Effect of dimethyl-α-ketoglutarate on polar metabolites in Idh3b-knockdown mouse 3T3-L1 cells during adipogenesis

Mouse 3T3-L1 preadipocytes depleted of Idh3b by siRNA were differentiated with an MDI cocktail with or without 8 mM dimethyl-α-ketoglutarate, and their cationic metabolites were measured by capillary electrophoresis–mass spectrometry on day 7. Idh3b encodes a subunit of the NAD-dependent isocitrate dehydrogenase that produces α-ketoglutarate in the TCA cycle. Dimethyl-α-ketoglutarate is a cell-permeable ester used to restore intracellular α-ketoglutarate.

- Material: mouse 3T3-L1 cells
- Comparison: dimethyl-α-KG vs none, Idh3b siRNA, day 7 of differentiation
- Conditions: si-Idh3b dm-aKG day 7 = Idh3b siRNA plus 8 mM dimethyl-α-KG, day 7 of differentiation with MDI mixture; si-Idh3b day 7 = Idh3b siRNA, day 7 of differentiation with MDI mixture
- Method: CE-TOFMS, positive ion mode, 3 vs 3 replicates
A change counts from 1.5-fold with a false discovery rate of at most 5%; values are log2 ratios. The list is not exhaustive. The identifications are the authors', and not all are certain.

Of 57 compounds compared, 7 were higher and none lower in “si-Idh3b dm-aKG day 7” than in “si-Idh3b day 7”.

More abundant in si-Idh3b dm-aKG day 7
- Argininosuccinic acid  +1.7, 3/3 agree
- Choline  +0.8, 3/3 agree
- Hypotaurine  +0.7, 3/3 agree
- Citrulline  +0.7, 3/3 agree
- Asparagine  +0.7, 3/3 agree
- Glycine  +0.7, 3/3 agree
- Ophthalmic acid  +0.6, 3/3 agree

The rises in argininosuccinate, glycine and choline largely reverse the lowering of these metabolites caused by Idh3b knockdown, so the supplement mainly returns the cells toward the control profile. Argininosuccinate and citrulline are both urea-cycle intermediates.